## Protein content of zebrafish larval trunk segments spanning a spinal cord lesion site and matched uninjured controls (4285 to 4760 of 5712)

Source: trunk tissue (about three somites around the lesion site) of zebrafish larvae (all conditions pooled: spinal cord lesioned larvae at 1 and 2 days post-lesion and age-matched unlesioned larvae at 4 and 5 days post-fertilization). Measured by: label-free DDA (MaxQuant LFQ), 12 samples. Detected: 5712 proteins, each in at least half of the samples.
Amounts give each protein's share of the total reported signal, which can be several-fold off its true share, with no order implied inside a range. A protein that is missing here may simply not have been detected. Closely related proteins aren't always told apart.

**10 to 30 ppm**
A0A0G2KYZ5 EHN domain-containing protein
A0A2R8PX39 Dynamin-type G domain-containing protein
aacs Acetoacetyl-CoA synthetase
abhd16a Abhydrolase domain-containing 16A
abhd17ab Abhydrolase domain-containing 17Ab
abhd17b Abhydrolase domain-containing 17B
abi3b ABI family, member 3b
acat2 Acetyl-CoA acetyltransferase 2
acbd6 Acyl-CoA-binding domain-containing protein 6
ace Angiotensin-converting enzyme
acmsd 2-amino-3-carboxymuconate-6-semialdehyde decarboxylase
acsm3 Acyl-CoA synthetase medium chain family member 3
adarb1b Adenosine deaminase RNA-specific B1b
add2 Adducin 2 (beta)
afmid Kynurenine formamidase
agk Acylglycerol kinase, mitochondrial
agmat Agmatine ureohydrolase (agmatinase)
agpat5 1-acylglycerol-3-phosphate O-acyltransferase 5 (lysophosphatidic acid acyltransferase, epsilon)
akap12a A kinase (PRKA) anchor protein 12a
akt1s1 AKT1 substrate 1 (proline-rich)
alas1 5-aminolevulinate synthase
alox5b.3 Arachidonate 5-lipoxygenase b, tandem duplicate 3
ammecr1 AMMECR nuclear protein 1
anapc2 Anaphase-promoting complex subunit 2
ank2a Ankyrin 2a, neuronal
ankrd28b Ankyrin repeat domain 28b
anks1b Ankyrin repeat and sterile alpha motif domain-containing protein 1B
apodb Apolipoprotein Db
appl2 Adaptor protein, phosphotyrosine interaction, PH domain and leucine zipper-containing 2
arfgap1 ADP-ribosylation factor GTPase-activating protein 1
arfip2b ADP-ribosylation factor-interacting protein 2b
arhgap35a Rho GTPase-activating protein 35a
arhgap5 Rho GTPase-activating protein 5
arid3a AT-rich interactive domain-containing protein 3A
arl9 ADP-ribosylation factor-like 9
armc6 Armadillo repeat containing 6
arsa Arylsulfatase A
atf7ip Activating transcription factor 7-interacting protein 1
atp6ap2 ATPase H+-transporting accessory protein 2
atp6v1e1a ATPase H+-transporting V1 subunit E1a
baiap2a BAR/IMD domain-containing adaptor protein 2a
bcap29 Endoplasmic reticulum transmembrane protein
bco1 Beta-carotene oxygenase 1
blvra Biliverdin reductase A
bptf Bromodomain PHD finger transcription factor
brcc3 BRCA1/BRCA2-containing complex, subunit 3
BX294434.1 Solute carrier family 41 member
c1galt1c1 C1GALT1-specific chaperone 1
c3a.3 Complement component c3a, duplicate 3
CABZ01055343.2 Uncharacterized protein
CABZ01059390.1 Solute carrier family 25 member 10
cadm1a Cell adhesion molecule 1a
camk2d2 Calcium/calmodulin-dependent protein kinase type II delta 2 chain
casp8 Caspase 8, apoptosis-related cysteine peptidase
cdc40 Cell division cycle 40 homolog (S. cerevisiae)
cdh11 Cadherin 11, osteoblast
cdh13 Cadherin 13, H-cadherin (heart)
cdk11b Cyclin-dependent kinase 11B
cemip2 Cell surface hyaluronidase
cert1b Ceramide transporter 1b
cetp Cholesteryl ester transfer protein
cgna Cingulin a
chek2 Checkpoint kinase 2
cherp Calcium homeostasis endoplasmic reticulum protein
chkb Choline kinase beta
chl1a Cell adhesion molecule L1-like a
chmp2b Charged multivesicular body protein 2b
cln5 CLN5 intracellular-trafficking protein
clns1a Chloride channel, nucleotide-sensitive, 1A
clp1 Polyribonucleotide 5'-hydroxyl-kinase Clp1
cmss1 Protein CMSS1
cnn3b Calponin
cnot3b CCR4-NOT transcription complex, subunit 3b
col11a1b Collagen type XI alpha-1b
commd1 Copper metabolism (Murr1) domain-containing 1
comtb Catechol O-methyltransferase B
cox4i2 Cytochrome c oxidase subunit 4I2
cpsf3 Cleavage and polyadenylation-specific factor 3
CR388046.3 Vacuolar protein sorting 13 homolog C
crabp1b Cellular retinoic acid-binding protein 1b
cul1b Cullin 1b
cutc CutC copper transporter homolog (E. coli)
cux1a Homeobox protein cut-like
cwc22 Pre-mRNA-splicing factor CWC22 homolog
cwc27 Spliceosome-associated protein CWC27 homolog
cyp27a2 Si:ch211-113j14.1
cyp2k16 Cytochrome P450, family 2, subfamily K, polypeptide16
cyth1a Cytohesin 1-like protein
dbr1 Lariat debranching enzyme
ddx39b DEAD (Asp-Glu-Ala-Asp) box polypeptide 39B
ddx49 DEAD (Asp-Glu-Ala-Asp) box polypeptide 49
decr2 Peroxisomal 2,4-dienoyl-CoA reductase [(3E)-enoyl-CoA-producing]
dhdhl Dihydrodiol dehydrogenase (dimeric),-like
dhrs11b.2 Dehydrogenase/reductase SDR family member 11
dhrs9 Dehydrogenase/reductase (SDR family) member 9
dimt1l rRNA adenine N(6)-methyltransferase
dlgap4a Discs, large (Drosophila) homolog-associated protein 4a
dnajb12a DnaJ (Hsp40) homolog, subfamily B, member 12
dnajc19 Mitochondrial import inner membrane translocase subunit TIM14
dnajc5aa DnaJ (Hsp40) homolog, subfamily C, member 5aa
dpyd Dihydropyrimidine dehydrogenase [NADP(+)]
dtd1 D-aminoacyl-tRNA deacylase 1
dus3l tRNA-dihydrouridine(47) synthase
dusp23b Dual-specificity phosphatase 23b
eif4e2rs1 Eukaryotic translation initiation factor 4E class II 2B
elmod2 ELMO/CED-12 domain-containing 2
emilin1a EMILIN-1-A
engase Cytosolic endo-beta-N-acetylglucosaminidase
enosf1 Enolase superfamily member 1
ephx5 Epoxide hydrolase 5
epn1 Epsin 1
erap1b Aminopeptidase
ergic1 Endoplasmic reticulum-Golgi intermediate compartment protein 1
ethe1 ETHE1 persulfide dioxygenase
exosc10 Exosome component 10
exosc2 Exosome component 2
exosc3 Exosome component 3
exosc4 Exosome component 4
exosc5 Exosome component 5
f8a Uncharacterized protein isoform X2
fadd Fas (tnfrsf6)-associated via death domain
fam169ab Family with sequence similarity 169 member Ab
fam20b Glycosaminoglycan xylosylkinase
fbxo44 F-box protein 44
fkbp8 Peptidylprolyl isomerase
galcb Galactosylceramidase b
gch1 GTP cyclohydrolase 1
get4 Guided entry of tail-anchored proteins factor 4
ggh Folate gamma-glutamyl hydrolase
ggt5a Gamma-glutamyltransferase 5a
gmppab Mannose-1-phosphate guanylyltransferase regulatory subunit alpha-B
gnai2b Guanine nucleotide binding protein (G protein), alpha inhibiting activity polypeptide 2
gnsa N-acetylglucosamine-6-sulfatase
golim4a Golgi integral membrane protein 4a
gorasp1 Golgi reassembly-stacking protein 1a
gpatch8 G patch domain-containing 8
grhpra Glyoxylate reductase/hydroxypyruvate reductase a
gtf2e2 General transcription factor IIE, polypeptide 2, beta
gtpbp1 GTP-binding protein 1
hccsb Cytochrome c heme lyase
hdhd1 Pseudouridine 5-phosphatase
hectd1 HECT domain-containing 1
hectd4 HECT domain E3 ubiquitin protein ligase 4
hgh1 Protein HGH1 homolog
hhla2b.2 HERV-H LTR-associating 2b, tandem duplicate 2
hic2 Hypermethylated in cancer 2 protein
hip1rb Huntingtin-interacting protein 1-related b
hmox1a Heme oxygenase
hmox2b Heme oxygenase
hoxa10b/hoxd10a/hoxb9a/… Homeobox protein Hox-A10b
hpca Hippocalcin
hsd17b8 FabG (Beta-ketoacyl-[acyl-carrier-protein] reductase, E. coli) like
hsf1 Heat shock transcription factor 1
hspb2 Heat shock protein, alpha-crystallin-related, b2
idi1 Isopentenyl-diphosphate delta isomerase 1
ifi30 Gamma-interferon-inducible lysosomal thiol reductase
im:7138190 Uncharacterized protein LOC550588
imp4 IMP U3 small nucleolar ribonucleoprotein 4
ipo11 Importin 11
isca2 Iron-sulfur cluster assembly 2
itga4 Integrin alpha 4
jmjd6 Bifunctional arginine demethylase and lysyl-hydroxylase JMJD6
kank4 KN motif and ankyrin repeat domains 4
kat7b Histone acetyltransferase
kazald3 Kazal-type serine peptidase inhibitor domain 3
kcmf1 E3 ubiquitin-protein ligase KCMF1
kif13bb Kinesin family member 13Bb
kifbp KIF-binding protein
knop1 Lysine-rich nucleolar protein 1
krr1 KRR1 small subunit processome component homolog
lama3 Laminin, alpha 3
lamb2l Laminin, beta 2-like
lamtor2 Ragulator complex protein LAMTOR2
lancl2 LanC lantibiotic synthetase component C-like 2 (bacterial)
lect2l Leukocyte cell-derived chemotaxin 2
lemd3 LEM domain-containing 3
lhpp Phospholysine phosphohistidine inorganic pyrophosphate phosphatase
lig1 DNA ligase
lipf Lipase
LOC100004621 Si:dkeyp-121d4.3
LOC100005536 Transportin 2
LOC100536352 URB1 ribosome biogenesis homolog
LOC402879 Uncharacterized protein
LOC402880 Cytochrome c oxidase subunit 4I1,-like
LOC560565 Regulation of nuclear pre-mRNA domain-containing 1A
LOC561325 Rhodanese domain-containing protein
LOC563719 Forkhead box O4
lrrc17 Leucine-rich repeat-containing 17
lrrc40 Leucine-rich repeat-containing protein 40
lrrc8c Leucine-rich repeat-containing 8 VRAC subunit C
lrsam1 Leucine-rich repeat and sterile alpha motif-containing 1
lsm12b Protein LSM12 homolog B
lygl1 Lysozyme g
lztfl1 Leucine zipper transcription factor-like 1
mad1l1 Mitotic arrest deficient 1-like 1
magi3a Membrane-associated guanylate kinase, WW and PDZ domain-containing protein 3
man1a1 alpha-1,2-Mannosidase
mbpb Myelin basic protein b
mcmbp Mini-chromosome maintenance complex-binding protein
med1 Mediator of RNA polymerase II transcription subunit 1
MGC173689 Uncharacterized protein
mgst1.1 Microsomal glutathione S-transferase 1.1
minal Bifunctional lysine-specific demethylase and histidyl-hydroxylase
mipep Mitochondrial intermediate peptidase
mmab Corrinoid adenosyltransferase
mphosph8 M-phase phosphoprotein 8
mroh1 Maestro heat-like repeat family member 1
mrpl2 Mitochondrial ribosomal protein L2
mrpl22 Mitochondrial ribosomal protein L22
mrps6 Mitochondrial ribosomal protein S6
msh2 DNA mismatch repair protein
msi1 Musashi RNA-binding protein 1
msi1a Uncharacterized protein LOC503755
msrb3 Peptide-methionine (R)-S-oxide reductase
mta3 Metastasis-associated 1 family, member 3
mtarc1 Mitochondrial amidoxime-reducing component 1
mthfs 5-formyltetrahydrofolate cyclo-ligase
mtm1 Myotubularin 1
mtor Serine/threonine-protein kinase TOR
mtr Methionine synthase
mvb12ba Multivesicular body subunit 12Ba
naa40 N-alpha-acetyltransferase 40
nadl1.1 Neural cell adhesion molecule L1.1
napbb N-ethylmaleimide-sensitive factor attachment protein, beta b
ncam1b Neural cell adhesion molecule 1b
ncapd2 Condensin complex subunit 1
nckipsd NCK-interacting protein with SH3 domain
ncoa5 Nuclear receptor coactivator 5
ncoa6 Nuclear receptor coactivator 6
ndc1 Nucleoporin NDC1
ndufaf3 NADH dehydrogenase [ubiquinone] 1 alpha subcomplex assembly factor 3
ndufaf6 NADH:ubiquinone oxidoreductase complex assembly factor 6
negr1 Kilon
nelfa Negative elongation factor complex member A
nif3l1 NIF3-like protein 1
nmt2 Glycylpeptide N-tetradecanoyltransferase 2
noc3l Nucleolar complex protein 3 homolog
nol10 Nucleolar protein 10
nol8 Nucleolar protein 8
nop10 H/ACA ribonucleoprotein complex subunit 3
nos1 Nitric oxide synthase
npr3 Natriuretic peptide receptor 3
nubp2 Cytosolic Fe-S cluster assembly factor nubp2
nudcd1 NudC domain-containing protein 1
nudcd3 NudC domain-containing 3
nup37 Nucleoporin 37
obsl1a Obscurin-like cytoskeletal adaptor 1a
olfml3a Olfactomedin-like protein 3A
opcml Opioid-binding protein/cell adhesion molecule-like
osbpl11 Oxysterol-binding protein
p3h4 Prolyl 3-hydroxylase family member 4 (inactive)
pacsin1b Protein kinase C and casein kinase substrate in neurons protein 1
paip1 Poly(A)-binding protein-interacting protein 1
pak1 Non-specific serine/threonine protein kinase
pak1ip1 p21-activated protein kinase-interacting protein 1-like
patl1 Protein PAT1 homolog 1
pcid2 PCI domain-containing protein 2
pcsk1nl Proprotein convertase subtilisin/kexin type 1 inhibitor,-like
pdcd10a Programmed cell death protein 10-A
pdxkb Novel protein similar to vertebrate pyridoxal (Pyridoxine, vitamin B6) kinase (PDXK)
pecr Peroxisomal trans-2-enoyl-CoA reductase
pelo Protein pelota homolog
pgls 6-phosphogluconolactonase
phf8 Histone lysine demethylase PHF8
phyhd1 Phytanoyl-CoA dioxygenase domain-containing protein 1
pkn1a Protein kinase N1a
plcb3 1-phosphatidylinositol 4,5-bisphosphate phosphodiesterase
pld3 Phospholipase D family, member 3
plek Pleckstrin
plxnb1a Plexin b1a
pnpo Pyridoxamine 5-phosphate oxidase
pold1 DNA polymerase
pold2 Polymerase (DNA directed), delta 2, regulatory subunit
polr3e Polymerase (RNA) III (DNA directed) polypeptide E
ppfia1 PTPRF-interacting protein alpha 1
pphln1 Periphilin 1
ppie Peptidylprolyl isomerase E (cyclophilin E)
ppm1ba Protein phosphatase, Mg2+/Mn2+-dependent, 1Ba
ppp1r1b Protein phosphatase 1, regulatory (inhibitor) subunit 1B
ppp3ca Serine/threonine-protein phosphatase
ppp6r2a Protein phosphatase 6, regulatory subunit 2a
preb Prolactin regulatory element-binding
prelp Proline/arginine-rich end leucine-rich repeat protein
prkaa2 Non-specific serine/threonine protein kinase
prkab1b Protein kinase, AMP-activated, beta 1 non-catalytic subunit, b
prkar1ab Protein kinase, cAMP-dependent, regulatory, type I, alpha (tissue-specific extinguisher 1) b
prkcba Protein kinase C
prkrira THAP domain-containing 12a
prpf38a Pre-mRNA-splicing factor 38A
prtfdc1 Hypoxanthine phosphoribosyltransferase
prune Prune exopolyphosphatase
psme1 Proteasome activator subunit 1
psmg1 Proteasome assembly chaperone 1
psmg2 Proteasome assembly chaperone 2
psph Phosphoserine phosphatase
ptges3a Prostaglandin E synthase 3a (cytosolic)
ptp4a2b Protein tyrosine phosphatase 4A2b
ptpn1 Protein tyrosine phosphatase non-receptor type 1
ptpn9b Protein tyrosine phosphatase non-receptor type 9b
pus1 Pseudouridine synthase 1
pvalb9 Parvalbumin 9
qrich1 Glutamine-rich 1
rab11fip2 RAB11 family-interacting protein 2 (class I)
rab13 Ras-related protein Rab-13
rab1bb RAB1B, member RAS oncogene family b
rab3c RAB3C, member RAS oncogene family
rab3gap1 Rab3 GTPase-activating protein catalytic subunit
rab3gap2 RAB3 GTPase-activating protein subunit 2 (non-catalytic)
rab8b RAB8B, member RAS oncogene family
rabgap1 RAB GTPase-activating protein 1
rap1ab RAP1A, member of RAS oncogene family b
rapsn Rapsyn protein
rbm14a RNA-binding motif protein 14a
rbm15 RNA-binding motif protein 15
rbm19 RNA-binding motif protein 19
rbm6 RNA-binding motif protein 6
retsat.1 All-trans-retinol 13,14-reductase
rfc3 Replication factor C (activator 1) 3
rgs12b RGS12TS
rhogc Ras homolog gene family, member Gc
rilpl2 RILP-like protein 2
rint1 RAD50 interactor 1
rnf114 Ring finger protein 114
rnf40 E3 ubiquitin protein ligase
rngtt mRNA-capping enzyme
rock1 Rho-associated protein kinase
rock2a Rho-associated protein kinase
rprd2a Regulation of nuclear pre-mRNA domain-containing 2a
rraga Ras-related GTP-binding protein
rragca Ras-related GTP-binding protein
rsf1b.1 Remodeling and spacing factor 1b, tandem duplicate 1
s100v1 S100 calcium-binding protein V1
sars2 Seryl-tRNA synthetase 2
sbds SBDS ribosome maturation factor
scamp4 Secretory carrier-associated membrane protein
sdad1 Protein SDA1 homolog
sde2 Splicing regulator SDE2
sdhaf3 Succinate dehydrogenase assembly factor 3, mitochondrial
sec61al1/sec61al2 Protein transport protein Sec61 subunit alpha-like 1
selenot1a Thioredoxin reductase-like selenoprotein T1a
seph Selenoprotein H
serhl Serine hydrolase-like protein
serpina7 Serpin peptidase inhibitor, clade A (alpha-1 antiproteinase, antitrypsin), member 7
serpinf2a Serpin peptidase inhibitor, clade F (alpha-2 antiplasmin, pigment epithelium-derived factor), member 2a
seta SET nuclear proto-oncogene a
sfxn2 Sidoreflexin
sfxn4 Sideroflexin-4
shc1 SHC (Src homology 2 domain-containing)-transforming protein 1
shoc2 Leucine-rich repeat protein SHOC-2
si:ch1073-179p4.3 Thioredoxin reductase 2, tandem duplicate 2
si:ch1073-335m2.2 Msx2-interacting protein
si:ch1073-464p5.5
si:ch211-136m16.8 Early endosome antigen 1
si:ch211-210c8.6
si:ch211-232i5.1 Si:ch211-232i5.1
si:ch211-239f4.1 Si:ch211-239f4.1
si:ch211-243c14.4 Caspase recruitment domain family, member 19
si:ch211-285c6.1 Si:ch211-285c6.1
si:ch73-362m14.4 Wiskott-Aldrich syndrome protein family member
si:ch73-375g18.1
si:ch73-43g23.1
si:dkey-175g6.5 Si:dkey-175g6.5
si:dkey-207j16.2 PPFIA-binding protein 1a
si:dkey-21e2.4 Si:dkey-21e2.8
si:dkey-29f10.1 Protein C10
si:dkey-6n6.1 Si:dkey-6n6.1
si:dkeyp-110a12.4 Si:dkeyp-110a12.4
si:dkeyp-69e1.8 Si:dkeyp-69e1.8
si:dkeyp-93d12.1 Si:dkeyp-93d12.1
si:dkeyp-9d4.4 Si:dkeyp-9d4.4
si:zfos-588f8.1 Si:zfos-588f8.1
siae Sialic acid acetylesterase
sirt5 NAD-dependent protein deacylase sirtuin-5, mitochondrial
slc1a3b Amino acid transporter
slc1a4 Amino acid transporter
slc20a2 Phosphate transporter
slc26a5 Prestin
slc4a2b Anion exchange protein
slc6a8 Transporter
slc8a1b Sodium/calcium exchanger 1 isoform b
slc8a2b Solute carrier family 8 member 2b
slmapa Sarcolemma-associated protein a
sms Spermine synthase
snap29 Synaptosome-associated protein 29
snf8 Vacuolar-sorting protein SNF8
snx9a Sorting nexin
sorbs3 Sorbin and SH3 domain-containing 3
spg7 SPG7 matrix AAA peptidase subunit, paraplegin
spra Sepiapterin reductase a
sra1 Steroid receptor RNA activator 1
ssbp2a Si:ch211-130m23.3
stag1b Stromal antigen 1b
stard14 START domain containing 10
stat1a Signal transducer and activator of transcription
strn4 Striatin, calmodulin-binding protein 4
sts Steroid sulfatase (microsomal), isozyme S
stx12l Syntaxin 12,-like
sult3st1 Sulfotransferase
szrd1 SUZ RNA-binding domain-containing
taf5 TAF5 RNA polymerase II, TATA box-binding protein (TBP)-associated factor
tagln3b Transgelin
tbc1d17 TBC1 domain family, member 17
tbc1d23 TBC1 domain family member 23
tdrd3 Tudor domain-containing protein 3
thbs1b Thrombospondin 1b
them6 Protein THEM6
thoc6 THO complex subunit 6 homolog
tinagl1 Tubulointerstitial nephritis antigen-like 1
tma16 Translation machinery-associated protein 16
tmem11 Transmembrane protein 11, mitochondrial
tmem223 Transmembrane protein 223
tmf1 TATA element modulatory factor 1
tmx1 Thioredoxin-related transmembrane protein 1
tnpo3 Transportin 3
tp53rk TP53-regulating kinase
tradd Tumor necrosis factor receptor type 1-associated DEATH domain protein
trappc5 Trafficking protein particle complex subunit 5
trim35-28 Tripartite motif-containing 35-28
trmt5 tRNA (guanine(37)-N(1))-methyltransferase
trub1 TruB pseudouridine (psi) synthase family member 1
tsg101a Tumor susceptibility 101a
tspan7 Tetraspanin
tsta3 Tissue-specific transplantation antigen P35B
ttl Tubulin tyrosine ligase
ttll12 Tubulin tyrosine ligase-like family, member 12
tubgcp3 Gamma-tubulin complex component
tut1 Speckle targeted PIP5K1A-regulated poly(A) polymerase
txnipa Thioredoxin interacting protein
tyms Thymidylate synthetase
tyw1 S-adenosyl-L-methionine-dependent tRNA 4-demethylwyosine synthase TYW1
ubl3a Ubiquitin-like protein
ubxn6 UBX domain protein 6
uhrf1 E3 ubiquitin-protein ligase UHRF1
unc45a Unc-45 myosin chaperone A
upf3b Regulator of nonsense transcripts 3B
upp1 Uridine phosphorylase
uprt Uracil phosphoribosyltransferase homolog
uqcrh Cytochrome b-c1 complex subunit 6
usf2 Upstream transcription factor 2, c-fos-interacting
usp47 Ubiquitin-specific peptidase 47
usp8 Ubiquitin-specific peptidase 8
utp6 UTP6 small subunit processome component
vps11 Vacuolar protein sorting-associated protein 11 homolog
vps72 Vacuolar protein sorting 72 homolog a
vrk3 VRK serine/threonine kinase 3
vwa8 von Willebrand factor A domain-containing protein 8
waslb WASP-like actin nucleation-promoting factor b
wdr18 WD repeat-containing protein 18
wdr33 WD repeat domain 33
wdr37 WD repeat domain 37
wdr4 tRNA (guanine-N(7)-)-methyltransferase non-catalytic subunit wdr4
wdr46 WD repeat domain 46
wdr55 WD repeat-containing protein 55
wfs1a Wolfram syndrome 1a (wolframin)
wipf2a WAS/WASL-interacting protein family, member 2a
wu:fc17e06 Transmembrane protein 263-B-like
zanl Zonadhesin,-like
zc3h14 Zinc finger CCCH domain-containing protein 14
zc3h18 Zinc finger CCCH domain-containing protein 18
zcchc8 Zinc finger, CCHC domain-containing 8
zgc:100906 Protein disulfide-isomerase
zgc:112210 Phenazine biosynthesis-like protein domain-containing
zgc:113307
zgc:153258 FinTRIM family, member 86
zgc:153704 Lipocalin-like precursor
zgc:153935 Zgc:153935
zgc:158619 Phospholipase B-like
zgc:171226 Keratin 98
zgc:171566 Folate gamma-glutamyl hydrolase
zgc:172051 Zgc:172051
zgc:64106
zgc:77439 Flavin-containing monooxygenase
zmp:0000000768 Mothers against decapentaplegic homolog
zmym4.2 Si:ch211-173p18.3
znf622 Zinc finger protein 622
znrd1 DNA-directed RNA polymerase subunit